## LOC100781525 – Tubulin beta chain in Glycine max

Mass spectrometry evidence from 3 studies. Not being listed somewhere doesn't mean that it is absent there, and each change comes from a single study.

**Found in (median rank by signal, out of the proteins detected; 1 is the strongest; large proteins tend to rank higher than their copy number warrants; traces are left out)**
root; rank 53 of 5500 (1 study)
alternative protein food; rank 720 of 4300 (1 study)
seed; rank 850 of 3500 (1 study)